## tuba1c – Tubulin alpha chain in Xenopus tropicalis [Q6P8G7]

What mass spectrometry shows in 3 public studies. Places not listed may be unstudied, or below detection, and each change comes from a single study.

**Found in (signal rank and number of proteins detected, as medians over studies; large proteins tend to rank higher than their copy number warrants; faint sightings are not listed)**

- embryo — no. 190 of 1900 (1 study)
- toe tip with claw — no. 360 of 2100 (1 study)
- back skin — no. 380 of 2100 (1 study)
- toe tip — no. 590 of 2300 (1 study)

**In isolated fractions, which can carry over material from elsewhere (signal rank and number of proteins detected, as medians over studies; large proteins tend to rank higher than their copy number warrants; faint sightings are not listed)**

- skin, stratum corneum — no. 53 of 1200 (1 study)

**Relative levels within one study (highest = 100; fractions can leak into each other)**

- back skin 100, toe tip with claw 92, toe tip 40

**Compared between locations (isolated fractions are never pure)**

- Xenopus tropicalis; clawless outer toe tips vs back skin: 2.2× lower (n=3)